**Mus musculus Arf6, ADP-ribosylation factor 6 [P62331] (entries 1 to 194 of 388)**

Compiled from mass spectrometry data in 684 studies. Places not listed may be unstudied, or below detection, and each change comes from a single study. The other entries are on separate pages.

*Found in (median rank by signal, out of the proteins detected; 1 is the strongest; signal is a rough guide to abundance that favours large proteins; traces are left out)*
• glomeruli [rank 150 of 9700 (1 study)]
• KP-1 cells [rank 220 of 3600 (1 study)]
• KPK cells [rank 290 of 3700 (1 study)]
• kidney glomerulus [rank 660 of 8800 (1 study)]
• spinal cord macrophages [rank 660 of 8400 (1 study)]
• pancreatic cancer organoids [rank 520 of 5100 (1 study)]
• Hoxb8-derived macrophages [rank 530 of 5100 (2 studies, 280 to 790)]
• cultured microglia [rank 630 of 7000 (1 study)]
• large intestine [rank 640 of 7300 (1 study)]
• mini-oocytes [rank 610 of 6000 (1 study)]
• brain endothelial cells [rank 550 of 4300 (5 studies, 220 to 1300)]
• small cell lung cancer cells [rank 670 of 5700 (1 study)]
• IMG microglial cells [rank 780 of 7700 (2 studies, 650 to 920)]
• paw skin [rank 810 of 6900 (2 studies, 750 to 870)]
• liver-recruited macrophages [rank 660 of 4600 (1 study)]
• hepatoma cells [rank 920 of 8600 (1 study)]
• blood myeloid cells [rank 780 of 6000 (1 study)]
• hematopoietic progenitor cells [rank 820 of 6600 (1 study)]
• tenocytes [rank 800 of 6200 (1 study)]
• prostate [rank 590 of 3100 (2 studies, 590 to 600)]
• midbrain [rank 790 of 5100 (1 study)]
• stomach [rank 970 of 7700 (3 studies, 580 to 1200)]
• podocytes [rank 820 of 5500 (2 studies, 520 to 1100)]
• cytotoxic T cells [rank 920 of 6600 (5 studies, 680 to 1200)]
• pancreas [rank 960 of 7000 (3 studies, 790 to 1200)]
• hematopoietic stem cells [rank 810 of 4900 (2 studies, 780 to 850)]
• natural killer cells [rank 790 of 4600 (2 studies, 340 to 1200)]
• small intestine [rank 900 of 6000 (2 studies, 530 to 1300)]
• gastric epithelial cells [rank 820 of 4400 (1 study)]
• Hepa 1-6 cells [rank 970 of 6100 (2 studies, 560 to 1400)]
• cultured hippocampal neurons [rank 830 of 4400 (1 study)]
• Paneth cells (Mus musculus with Salmonella enterica) [rank 840 of 4600 (1 study)]
• Paneth cells [rank 860 of 4600 (1 study)]
• prefrontal cortex [rank 1000 of 6200 (3 studies, 960 to 1800)]
• peritoneal macrophages [rank 1100 of 6800 (1 study)]
• intestinal epithelial cells [rank 1200 of 7300 (1 study)]
• lung adenocarcinoma cells [rank 1000 of 5500 (1 study)]
• Th17 cells [rank 770 of 3100 (1 study)]
• gonadal adipose tissue [rank 1100 of 6400 (1 study)]
• splenic red pulp macrophages [rank 1100 of 6400 (1 study)]
• primary neurons [rank 1300 of 9200 (1 study)]
• CD4+ T cells [rank 1100 of 6600 (8 studies, middle half 910 to 2200)]
• activated T cells [rank 670 of 2300 (1 study)]
• bone marrow-derived macrophages [rank 850 of 3600 (13 studies, middle half 660 to 1300)]
• germinal vesicle oocytes [rank 870 of 3800 (2 studies, 720 to 1000)]
• BV-2 cells [rank 1100 of 6000 (5 studies, 720 to 1600)]
• γδT17 cells [rank 1100 of 6100 (1 study)]
• visceral adipose tissue [rank 1400 of 8700 (1 study)]
• glomerulus [rank 960 of 4200 (5 studies, 220 to 1100)]
• liver sinusoidal endothelial cells [rank 1200 of 6500 (1 study)]
• pancreatic cancer cells [rank 1200 of 7100 (1 study)]
• forebrain [rank 1300 of 7600 (1 study)]
• CD8+ T cells [rank 1200 of 6500 (14 studies, middle half 770 to 1900)]
• alveolar macrophages [rank 940 of 4000 (1 study)]
• lung fibroblasts [rank 1300 of 7100 (1 study)]
• MutuDC cells [rank 1200 of 6400 (1 study)]
• T-cell blasts [rank 980 of 4100 (1 study)]
• C2C12 cells [rank 1200 of 6100 (2 studies, 1200 to 1300)]
• spleen [rank 1200 of 6300 (12 studies, middle half 930 to 1700)]
• thymus [rank 1400 of 7800 (3 studies, 900 to 1500)]
• full-grown oocytes [rank 960 of 3800 (2 studies, 600 to 1300)]
• spleen B cells [rank 1200 of 5900 (2 studies, 1100 to 1300)]
• lung [rank 1200 of 5700 (19 studies, middle half 1100 to 1700)]
• adipose tissue [rank 1300 of 6500 (1 study)]
• 3T3-L1 adipocytes [rank 880 of 3000 (1 study)]
• mesangial cells [rank 950 of 3500 (1 study)]
• Neuro-2a cells [rank 1400 of 6900 (3 studies, 1100 to 2800)]
• cortical thymic epithelial cells [rank 880 of 2900 (1 study)]
• thoracic aorta [rank 1500 of 7900 (1 study)]
• cecal submucosal edema [rank 750 of 2100 (1 study)]
• nucleus accumbens [rank 970 of 3400 (2 studies, 930 to 1000)]
• corpus callosum [rank 1200 of 5100 (2 studies, 980 to 1400)]
• immortalized bone marrow-derived macrophages [rank 1200 of 5100 (3 studies, 1000 to 2800)]
• cerebellum [rank 1200 of 5500 (9 studies, middle half 890 to 1800)]
• preosteoclasts [rank 1200 of 5600 (1 study)]
• bone marrow-derived macrophages (Mus musculus with Mycobacterium avium) [rank 780 of 2100 (1 study)]
• kidney cortex [rank 700 of 1700 (1 study)]
• liver [rank 1200 of 4800 (87 studies, middle half 980 to 1600)]
• hippocampal neurons [rank 1500 of 7300 (2 studies, 1200 to 1800)]
• sperm [rank 1100 of 4200 (3 studies, 920 to 1500)]
• neuroblastoma tumor [rank 1600 of 8200 (2 studies, 1400 to 1800)]
• microglia [rank 1300 of 5600 (10 studies, middle half 1000 to 1800)]
• calvarial osteoblasts [rank 1200 of 4800 (1 study)]
• calvaria [rank 1200 of 4600 (1 study)]
• embryonic fibroblasts [rank 1500 of 6400 (21 studies, middle half 1000 to 1700)]
• AML12 cells [rank 1200 of 4100 (3 studies, 890 to 1700)]
• pre-B cells [rank 1000 of 3000 (2 studies, 860 to 1200)]
• dorsal root ganglion [rank 1600 of 7900 (3 studies, 1400 to 1900)]
• small intestine epithelium [rank 1200 of 4200 (2 studies, 850 to 1600)]
• lymph node T cells [rank 1600 of 7000 (1 study)]
• forearm bone [rank 1500 of 6400 (1 study)]
• skin [rank 970 of 2600 (4 studies, 630 to 1200)]
• pancreatic islets [rank 1500 of 5900 (5 studies, 1100 to 3600)]
• hippocampus [rank 1300 of 4500 (36 studies, middle half 1000 to 1700)]
• kidney tubules [rank 1500 of 6100 (2 studies, 1200 to 1700)]
• Hoxb8-derived neutrophils [rank 1200 of 3900 (1 study)]
• Pfa1 cells [rank 1200 of 4100 (1 study)]
• cancer-associated fibroblasts [rank 1400 of 5500 (1 study)]
• mixed forebrain culture [rank 1100 of 3300 (1 study)]
• hypothalamus [rank 1400 of 5000 (8 studies, middle half 1000 to 1500)]
• oocytes and preimplantation embryos [rank 1000 of 2600 (1 study)]
• kidney [rank 1400 of 5100 (25 studies, middle half 1300 to 1700)]
• cerebral cortex [rank 1400 of 5000 (13 studies, middle half 1200 to 1700)]
• macrophages [rank 1400 of 5500 (2 studies, 1300 to 1600)]
• aortic root [rank 970 of 2400 (1 study)]
• jejunum [rank 1300 of 4500 (4 studies, 740 to 1600)]
• Th2 cells [rank 1700 of 7200 (2 studies, 1300 to 2000)]
• saliva [rank 1000 of 2700 (1 study)]
• hippocampal graft (Homo sapiens with Mus musculus) [rank 1700 of 7600 (1 study)]
• NIH-3T3 cells [rank 1300 of 4600 (6 studies, 910 to 1800)]
• distal colon [rank 1500 of 6000 (1 study)]
• oocytes [rank 1200 of 3600 (5 studies, 770 to 2000)]
• hepatocytes [rank 1300 of 3900 (5 studies, 440 to 2300)]
• bone marrow neutrophils [rank 1200 of 3700 (4 studies, 490 to 2500)]
• sciatic nerve [rank 1500 of 5500 (6 studies, 1100 to 1900)]
• brainstem [rank 1400 of 5000 (2 studies, 1100 to 1700)]
• B16-F10 cells [rank 1700 of 7400 (1 study)]
• colon epithelium (Mus musculus with Citrobacter rodentium) [rank 1600 of 6300 (1 study)]
• T cells [rank 1700 of 6800 (2 studies, 900 to 2500)]
• ovary [rank 1700 of 6900 (2 studies, 1500 to 1900)]
• RAW264.7 cells (Mus musculus with Streptococcus suis) [rank 1100 of 2800 (1 study)]
• lens fiber cells [rank 990 of 2300 (1 study)]
• ileum [rank 1600 of 6100 (1 study)]
• bone marrow pro/pre-B cells [rank 1300 of 4200 (1 study)]
• tibialis anterior muscle [rank 1100 of 3000 (1 study)]
• intestine [rank 1800 of 7800 (2 studies, 1300 to 2400)]
• CLU177 cells [rank 1300 of 4100 (1 study)]
• colon epithelial cells [rank 1400 of 4700 (5 studies, 860 to 2900)]
• forepaw [rank 1200 of 3500 (1 study)]
• subcutaneous adipose tissue [rank 1700 of 6200 (2 studies, 1500 to 1800)]
• activated splenocytes [rank 1500 of 5000 (1 study)]
• pelvis [rank 1700 of 6100 (1 study)]
• submandibular gland [rank 1300 of 3900 (1 study)]
• intestinal organoids [rank 1600 of 5300 (2 studies, 1500 to 1600)]
• dorsal root ganglion macrophages [rank 920 of 1900 (1 study)]
• MII oocytes [rank 1500 of 5200 (3 studies, 1300 to 2500)]
• proximal colon [rank 1600 of 5900 (1 study)]
• bone marrow [rank 1400 of 4400 (4 studies, 1200 to 1500)]
• retina [rank 1500 of 4800 (7 studies, 1100 to 2500)]
• gonadal white adipocytes [rank 1900 of 7600 (1 study)]
• immortalized macrophages [rank 1500 of 4900 (1 study)]
• colon [rank 1200 of 3300 (10 studies, middle half 950 to 1600)]
• lung neutrophils [rank 1400 of 4000 (2 studies, 1100 to 1600)]
• iKras PDAC cells [rank 1600 of 5100 (1 study)]
• femur [rank 1700 of 6200 (1 study)]
• pluripotent stem cells [rank 1900 of 7000 (1 study)]
• embryo head [rank 1900 of 7400 (1 study)]
• subcutaneous white adipose tissue [rank 1700 of 6100 (3 studies, 1200 to 2600)]
• pericytes [rank 1600 of 5000 (1 study)]
• bone marrow inflammatory monocytes [rank 1800 of 6700 (1 study)]
• mast cells [rank 1800 of 6600 (1 study)]
• Ba/F3 cells [rank 1600 of 4900 (3 studies, 1500 to 2100)]
• cortex [rank 1300 of 3400 (4 studies, 780 to 2100)]
• C2C12 myotubes [rank 1400 of 3800 (3 studies, 1300 to 3000)]
• medial prefrontal cortex [rank 1100 of 2400 (1 study)]
• lineage-negative bone marrow cells [rank 1400 of 4000 (1 study)]
• astrocytes [rank 1900 of 6800 (2 studies, 1600 to 2200)]
• activated B cells [rank 2000 of 7800 (2 studies, 1800 to 2300)]
• back skin [rank 1400 of 3600 (1 study)]
• epididymal white adipose tissue [rank 1700 of 5500 (4 studies, 870 to 2300)]
• mammary tumor cells [rank 1200 of 2800 (2 studies, 1000 to 1400)]
• cardiac endothelial cells [rank 1100 of 2100 (1 study)]
• brain [rank 1700 of 5200 (40 studies, middle half 1200 to 2100)]
• right atrium [rank 1700 of 5500 (2 studies, 1300 to 2200)]
• bone marrow-derived dendritic cells [rank 1300 of 2900 (2 studies, 810 to 1700)]
• reprogrammed hepatocytes [rank 1500 of 3800 (1 study)]
• RAW264.7 cells [rank 1700 of 5100 (4 studies, 1400 to 3300)]
• cardiac outflow tract [rank 1900 of 6200 (1 study)]
• superior mesenteric artery [rank 1200 of 2400 (1 study)]
• LM3 cells [rank 1800 of 5800 (1 study)]
• skin fibroblasts [rank 1800 of 5400 (1 study)]
• ML-1 cells [rank 2000 of 7000 (1 study)]
• left atrium [rank 1800 of 5300 (2 studies, 1400 to 2200)]
• aorta [rank 1600 of 4400 (3 studies, 790 to 2900)]
• kidney (Mus musculus with Mouse kidney parvovirus) [rank 1100 of 2100 (1 study)]
• striatum [rank 1900 of 5700 (7 studies, 310 to 2700)]
• spinal cord [rank 1400 of 3400 (4 studies, 1300 to 1700)]
• lung tumor-derived cells [rank 1100 of 1800 (1 study)]
• cecum [rank 1600 of 4200 (1 study)]
• olfactory bulb [rank 1700 of 4800 (2 studies, 1300 to 2100)]
• brown adipose tissue [rank 1700 of 4500 (10 studies, middle half 1400 to 2100)]
• BMA3.1A7 cells [rank 1900 of 5500 (1 study)]
• testis [rank 1800 of 5200 (9 studies, middle half 1800 to 2900)]
• embryo [rank 1900 of 5400 (2 studies, 1600 to 2100)]
• back skin dermis [rank 1100 of 1900 (1 study)]
• ear dermis [rank 1100 of 2000 (1 study)]
• head [rank 2000 of 5800 (1 study)]
• Hoxb8 progenitor cells [rank 1800 of 4800 (1 study)]
• fibroblasts [rank 2100 of 6400 (2 studies, 1700 to 2400)]
• MIN6 cells [rank 1900 of 5600 (2 studies, 1600 to 2300)]
• muscle stem cells [rank 2000 of 5900 (2 studies, 1200 to 2700)]
• bone marrow monocytes [rank 1700 of 4100 (1 study)]
• primary hepatocytes [rank 1800 of 4900 (2 studies, 1100 to 2600)]
• ventral tegmental area [rank 1500 of 3200 (1 study)]